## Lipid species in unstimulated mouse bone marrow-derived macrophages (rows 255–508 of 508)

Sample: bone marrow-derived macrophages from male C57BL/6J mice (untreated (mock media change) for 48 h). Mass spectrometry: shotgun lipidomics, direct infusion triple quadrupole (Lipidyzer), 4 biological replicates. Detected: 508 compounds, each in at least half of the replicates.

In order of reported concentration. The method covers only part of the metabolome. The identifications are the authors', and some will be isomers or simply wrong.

  Cer 18:1;O2/18:0
  DG 16:0_22:5
  PE 18:0/22:2
  DG 18:0_18:2
  PE 15:0/18:1: seen in 2 of 4
  LPC 18:2
  Cer 18:1;O2/20:0
  TG 18:1_34:2
  DG 18:1_20:2
  TG 16:0_36:0
  FA 18:4
  TG 16:0_32:1
  Cer 18:0;O2/22:0
  PE O-18:0/20:1
  CE 20:1
  PE P-16:0/18:3: seen in 2 of 4
  PE O-18:0/20:2
  DG 16:0_16:1
  TG 16:1_34:1
  PE O-16:0/22:1
  TG 16:0_34:2
  PE P-14:0/18:1
  PE 18:2/22:4
  TG 16:0_35:2
  CE 22:6
  TG 18:0_32:1
  TG 18:1_38:2
  PC 18:2/20:1: seen in 2 of 4
  DG 16:0_18:2
  TG 16:0_35:1
  TG 18:1_33:1
  TG 20:1_34:1
  PE O-16:0/16:1
  CE 14:0
  DG 16:0_20:3: seen in 2 of 4
  TG 16:0_33:1
  PE 18:2/18:2
  CE 20:2
  PE 18:2/22:6: seen in 2 of 4
  DG 18:1_22:5
  PE O-18:0/18:0
  TG 18:1_35:1
  LPE 18:2
  TG 18:0_38:4
  CE 24:1
  DG 16:1_18:1
  TG 20:4_36:1
  TG 18:0_34:2
  TG 16:0_38:2
  TG 18:1_38:4
  LPE 20:1
  TG 16:1_34:0
  LPC 20:3: seen in 3 of 4
  DG 18:0_22:6
  DG 14:0_16:0: seen in 3 of 4
  TG 18:1_38:3
  PE 18:1/22:1: seen in 3 of 4
  DG 16:0_22:6
  TG 16:1_36:1
  TG 20:4_34:0
  TG 18:1_36:3
  TG 16:0_38:4
  TG 16:0_33:0
  TG 20:5_36:2
  TG 18:0_38:3
  CE 17:0
  TG 20:3_36:1
  TG 18:1_40:5
  TG 16:0_36:3
  CE 20:5
  DG 18:1_22:6
  CE 15:0
  TG 18:0_38:5
  DG 20:0_20:0
  TG 20:4_36:0
  TG 22:5_34:1
  TG 18:0_38:2
  TG 18:1_33:0
  TG 18:0_36:3
  TG 18:1_30:0
  TG 16:1_36:2
  PE 18:0/18:3: seen in 2 of 4
  DG 14:0_18:1
  DG 18:1_20:1
  PE 18:2/20:3: seen in 2 of 4
  TG 22:5_36:1
  LPE 17:0: seen in 3 of 4
  LPE 20:2: seen in 3 of 4
  TG 16:0_38:3
  TG 14:0_34:1
  TG 20:1_34:0
  TG 17:0_34:1
  TG 22:6_34:1
  TG 20:1_36:2
  TG 18:1_38:5
  TG 20:1_36:1
  TG 22:5_34:0
  TG 20:3_34:1
  TG 20:3_34:0
  TG 20:4_34:1
  PE P-18:0/18:3: seen in 2 of 4
  HexCer with a 26:1 acyl chain
  TG 16:1_32:0
  TG 16:0_38:1
  TG 16:0_40:5
  TG 16:0_38:5
  TG 12:0_36:2
  TG 12:0_36:1
  TG 16:0_30:0
  TG 18:0_36:0
  TG 18:0_40:6
  TG 20:1_32:0
  TG 20:4_36:4
  TG 18:1_40:4
  TG 22:6_36:1
  TG 18:1_40:6
  TG 18:2_34:1
  PE 14:0/20:4: seen in 2 of 4
  TG 18:2_35:2
  TG 22:6_34:0
  TG 14:0_36:1
  TG 20:2_34:1
  PE P-18:1/18:3: seen in 2 of 4
  TG 18:0_33:1
  TG 16:0_40:6
  TG 16:0_40:4
  TG 20:4_36:2
  TG 18:1_31:0
  Cer 18:1;O2/26:1
  TG 18:0_30:0
  TG 18:2_36:1
  TG 22:5_36:2
  TG 16:0_31:0
  PE 18:0/14:0: seen in 2 of 4
  TG 16:0_35:0
  TG 16:0_37:2
  TG 20:3_36:2
  TG 22:4_34:1
  TG 14:0_36:2
  TG 14:0_34:0
  HexCer with a 26:0 acyl chain: seen in 3 of 4
  TG 22:5_32:0
  TG 18:0_35:1
  TG 18:2_34:0
  CE 18:3
  TG 22:4_34:0
  TG 22:6_36:2
  CE 22:1
  TG 18:0_33:0
  TG 14:0_32:0
  TG 16:0_36:7
  TG 18:0_36:4
  TG 22:6_32:0
  LPE 15:0: seen in 2 of 4
  TG 17:0_32:0
  TG 22:4_36:2
  TG 14:1_36:1
  TG 20:2_34:0
  TG 18:2_36:2
  TG 12:0_34:1
  TG 20:2_36:1
  TG 18:1_37:2
  TG 17:0_36:2
  TG 15:0_34:1
  TG 20:3_32:0
  TG 18:1_36:4
  TG 18:2_32:0
  TG 16:1_32:1
  TG 16:1_36:0
  TG 20:2_36:2
  TG 20:2_32:0
  TG 16:1_33:1
  TG 17:0_30:0
  TG 16:0_37:1
  TG 18:1_37:4: seen in 3 of 4
  TG 20:4_32:0
  PE O-18:0/22:1: seen in 2 of 4
  TG 17:0_34:0
  TG 18:1_35:0
  DG 16:1_18:0: seen in 2 of 4
  TG 18:0_31:0
  TG 20:0_34:1
  TG 18:1_40:1
  TG 16:0_37:3
  TG 16:1_34:2
  TG 17:0_36:1
  TG 22:4_32:0
  TG 22:6_33:1
  CE 22:2: seen in 3 of 4
  TG 22:5_38:5
  TG 18:1_38:0
  TG 16:0_40:2
  TG 18:1_40:2
  TG 18:1_38:6
  TG 18:1_37:1
  TG 16:0_36:4
  TG 17:0_32:1
  TG 22:5_36:4: seen in 3 of 4
  TG 16:0_40:3
  TG 15:0_34:0
  TG 16:0_40:1
  CE 20:0: seen in 2 of 4
  CE 24:0: seen in 2 of 4
  TG 18:1_37:3
  TG 16:1_31:0
  TG 16:0_38:6: seen in 3 of 4
  TG 20:1_32:1
  TG 15:0_32:0
  TG 20:4_38:4
  TG 20:1_34:2: seen in 3 of 4
  TG 18:0_38:6
  TG 15:0_36:1: seen in 3 of 4
  TG 18:1_32:2
  TG 16:0_40:7: seen in 3 of 4
  TG 16:1_35:1
  TG 20:5_36:1
  TG 20:0_36:2: seen in 3 of 4
  TG 16:1_33:0: seen in 3 of 4
  TG 22:5_32:1: seen in 3 of 4
  TG 20:4_38:2: seen in 3 of 4
  TG 16:0_38:0
  TG 16:1_38:2: seen in 3 of 4
  TG 14:1_34:1
  TG 14:0_36:0: seen in 3 of 4
  TG 18:1_40:7: seen in 3 of 4
  TG 14:0_32:1: seen in 3 of 4
  TG 18:1_30:1: seen in 3 of 4
  TG 15:0_36:2
  TG 18:0_40:7: seen in 3 of 4
  TG 18:1_34:3: seen in 3 of 4
  TG 16:0_33:2: seen in 3 of 4
  TG 20:4_38:5: seen in 3 of 4
  TG 16:1_38:4: seen in 3 of 4
  TG 20:4_38:3: seen in 3 of 4
  TG 20:5_34:2: seen in 3 of 4
  TG 16:1_36:3: seen in 3 of 4
  TG 16:0_34:3: seen in 3 of 4
  TG 20:4_32:1: seen in 3 of 4
  TG 18:2_36:0: seen in 2 of 4
  TG 20:4_34:2: seen in 2 of 4
  TG 16:0_37:4: seen in 2 of 4
  TG 14:0_35:1: seen in 2 of 4
  TG 18:1_31:1: seen in 2 of 4
  TG 16:1_30:0: seen in 2 of 4
  TG 14:0_34:2: seen in 2 of 4
  TG 22:5_34:2: seen in 2 of 4
  TG 20:1_30:0: seen in 2 of 4
  TG 12:0_36:4: seen in 2 of 4
  TG 16:1_35:2: seen in 2 of 4
  TG 22:6_32:1: seen in 2 of 4
  TG 18:0_34:3: seen in 2 of 4
  TG 16:0_32:2: seen in 2 of 4
  TG 16:1_38:5: seen in 2 of 4
  TG 18:1_29:0: seen in 2 of 4